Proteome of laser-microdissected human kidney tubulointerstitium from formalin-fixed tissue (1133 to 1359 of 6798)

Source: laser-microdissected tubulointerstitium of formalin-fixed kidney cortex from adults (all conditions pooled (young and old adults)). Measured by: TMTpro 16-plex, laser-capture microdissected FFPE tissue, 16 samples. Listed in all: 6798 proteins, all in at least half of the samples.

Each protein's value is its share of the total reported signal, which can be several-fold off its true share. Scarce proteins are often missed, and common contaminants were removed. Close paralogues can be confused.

ITGAV: 200 ppm; LRRFIP1: 200 ppm; SERPINA5: 200 ppm; LIMA1: 200 ppm; SNRNP70: 200 ppm; PFKP: 200 ppm; RSU1: 200 ppm; DBNL: 200 ppm; HDHD2: 200 ppm; NOP56: 200 ppm; PSMD13: 200 ppm; GSPT1: 200 ppm; STOML2: 200 ppm; NAXE: 200 ppm; RPL10A: 200 ppm; MYL6B: 200 ppm; RPS8: 200 ppm; INF2: 200 ppm; ARPC4: 200 ppm; PUF60: 200 ppm; NDUFS6: 200 ppm.
PAFAH1B1: 200 ppm; EPB41: 200 ppm; PICALM: 200 ppm; MAP1B: 200 ppm; PMPCA: 200 ppm; ATP5MF: 200 ppm; PSME2: 200 ppm; DDX42: 200 ppm; PAPLN: 200 ppm; TUBA4A: 200 ppm; PSMB3: 200 ppm; NSFL1C: 200 ppm; ADAR: 200 ppm; RAN: 200 ppm; APOD: 200 ppm; KLKB1: 200 ppm; PAK2: 200 ppm; RPL15: 200 ppm; RAD50: 200 ppm; ARMT1: 200 ppm; PSMD5: 200 ppm.
PPP2R2A: 190 ppm; VAPB: 190 ppm; HAO2: 190 ppm; PHYH: 190 ppm; STXBP2: 190 ppm; MTCH2: 190 ppm; GART: 190 ppm; RPL7A: 190 ppm; HKDC1: 190 ppm; CUL3: 190 ppm; CSDE1: 190 ppm; STAT3: 190 ppm; PDLIM1: 190 ppm; STAT1: 190 ppm; NUP93: 190 ppm; DNPH1: 190 ppm; HEXB: 190 ppm; RALY: 190 ppm; MYEF2: 190 ppm; CISD1: 190 ppm; PACSIN2: 190 ppm.
RPL13A: 190 ppm; SORBS2: 190 ppm; ORM2: 190 ppm; PDK2: 190 ppm; CPQ: 190 ppm; TBC1D13: 190 ppm; PFAS: 190 ppm; VWF: 190 ppm; COL3A1: 190 ppm; CUTA: 190 ppm; PLAA: 190 ppm; PANK4: 190 ppm; EIF5B: 190 ppm; EIF4A1: 190 ppm; ITPR1: 190 ppm; PTER: 190 ppm; ELN: 190 ppm; SRRM2: 190 ppm; DYNC1I2: 190 ppm; MTDH: 190 ppm; ATP6V0D1: 190 ppm.
RPN2: 190 ppm; PPP2CA: 190 ppm; RPS6KA3: 190 ppm; EEF1B2: 190 ppm; CBX3: 190 ppm; NDUFS8: 190 ppm; SCRN1: 190 ppm; TIMM44: 190 ppm; RPL11: 190 ppm; OLA1: 190 ppm; TBCD: 190 ppm; SVIL: 190 ppm; USH1C: 190 ppm; NUP210: 190 ppm; PURA: 190 ppm; STRAP: 190 ppm; NDUFA7: 190 ppm; ISYNA1: 190 ppm; PSMA2: 190 ppm; EIF4B: 190 ppm; RPS6: 190 ppm.
IDH3B: 190 ppm; POLR2A: 190 ppm; PRODH: 180 ppm; CHP1: 180 ppm; DNPEP: 180 ppm; RO60: 180 ppm; C6: 180 ppm; SDSL: 180 ppm; EIF5: 180 ppm; GSTT1: 180 ppm; H3-3A: 180 ppm; PALM: 180 ppm; MCAM: 180 ppm; SNRPA: 180 ppm; SARS2: 180 ppm; CLINT1: 180 ppm; C8orf82: 180 ppm; PPM1A: 180 ppm; GPX4: 180 ppm; CDK5RAP3: 180 ppm; CRK: 180 ppm.
FTH1: 180 ppm; AQP1: 180 ppm; PSMD12: 180 ppm; CYP27A1: 180 ppm; ATL3: 180 ppm; SLC25A20: 180 ppm; RBM47: 180 ppm; DDOST: 180 ppm; RBM14: 180 ppm; ARHGDIB: 180 ppm; ACOT9: 180 ppm; PTPA: 180 ppm; UNC45A: 180 ppm; TBC1D4: 180 ppm; ABCE1: 180 ppm; TPP2: 180 ppm; TOR1AIP1: 180 ppm; GAK: 180 ppm; GUSB: 180 ppm; PNPLA6: 180 ppm; LMCD1: 180 ppm.
TARS2: 180 ppm; TPT1: 180 ppm; RAB6A: 180 ppm; ENTPD5: 180 ppm; TPP1: 180 ppm; KANK2: 180 ppm; RTCA: 180 ppm; DYNC1LI1: 180 ppm; HOOK1: 180 ppm; TPD52L2: 180 ppm; SACM1L: 180 ppm; GNB2: 180 ppm; PTGR2: 180 ppm; RETSAT: 180 ppm; DLG1: 180 ppm; KGD4: 180 ppm; ARFGEF2: 180 ppm; FLOT1: 180 ppm; CAD: 180 ppm; RPL13: 180 ppm; PSMD6: 180 ppm.
PLPBP: 180 ppm; HLA-DRA: 180 ppm; PDXDC1: 180 ppm; GSTM2: 180 ppm; PATJ: 180 ppm; NIBAN2: 180 ppm; MRPS27: 180 ppm; LGALS3: 180 ppm; STUB1: 180 ppm; ACSF3: 180 ppm; CLPX: 180 ppm; NHERF2: 180 ppm; ITPRID2: 180 ppm; SEC23B: 180 ppm; SLC22A2: 180 ppm; TIMP3: 180 ppm; COL15A1: 180 ppm; CDHR2: 180 ppm; ARL8A: 180 ppm; OTUB1: 180 ppm; CLASP2: 180 ppm.
MAPRE1: 180 ppm; PRKAA1: 180 ppm; GMFB: 170 ppm; CLPB: 170 ppm; FARSB: 170 ppm; KLC4: 170 ppm; RACK1: 170 ppm; CUL4B: 170 ppm; GOLGA4: 170 ppm; SLC6A19: 170 ppm; SULT1A1: 170 ppm; ALDH1A2: 170 ppm; TFAM: 170 ppm; PRXL2A: 170 ppm; PTK2: 170 ppm; MPI: 170 ppm; RPS25: 170 ppm; AP2M1: 170 ppm; COPS2: 170 ppm; ABLIM1: 170 ppm; HDHD3: 170 ppm.
CDH6: 170 ppm; H2AZ2/H2AZ1: 170 ppm; MIOX: 170 ppm; EIF3E: 170 ppm; AGPS: 170 ppm; AIMP1: 170 ppm; EXOC2: 170 ppm; SEC24C: 170 ppm; ITSN1: 170 ppm; DPT: 170 ppm; PPFIBP1: 170 ppm; RGN: 170 ppm; CDC37: 170 ppm; PSAP: 170 ppm; ACADL: 170 ppm; AP1M1: 170 ppm; PSPC1: 170 ppm.